CD630_25150, Aminotransferase in Clostridioides difficile

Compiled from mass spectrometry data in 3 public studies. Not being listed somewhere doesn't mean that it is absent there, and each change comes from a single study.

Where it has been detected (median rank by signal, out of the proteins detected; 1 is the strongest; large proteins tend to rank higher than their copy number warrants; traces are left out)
  cultured cells (Clostridioides difficile with Agathobacter rectalis): no. 270 of 1700 (1 study)
  cultured cells: no. 380 of 1700 (2 studies, 230 to 530)

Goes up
  co-culture with Agathobacter rectalis vs mono-culture, in Clostridioides difficile 630 grown anaerobically in mGAM medium: 2.3-fold (n=4)
  spores vs vegetative cells, in spores of Clostridioides difficile 630 vs vegetative cells of Clostridioides difficile 630 grown in culture: 21-fold (n=3)